== mig-15 Serine/threonine-protein kinase mig-15, Caenorhabditis elegans [Q23356] ==

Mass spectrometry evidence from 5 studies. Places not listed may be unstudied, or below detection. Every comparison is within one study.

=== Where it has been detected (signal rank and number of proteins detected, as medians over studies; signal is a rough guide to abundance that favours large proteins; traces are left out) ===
- L4 larva	no. 3600 of 6000 (1 study)
- young adult	no. 3700 of 5400 (1 study)

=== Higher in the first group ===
- day 6 vs day 0, wild type, in insoluble protein aggregates from Caenorhabditis elegans: 2x (n=3)
- ufd-3 mutant vs wild type, in whole Caenorhabditis elegans worms: 1.7x (n=3)

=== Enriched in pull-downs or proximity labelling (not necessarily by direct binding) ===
- TurboID::NPP-14 pull-down vs TurboID::PIE-1 3'UTR control, in TurboID proximity-labelling pull-downs from adult Caenorhabditis elegans: 2.4x (n=3)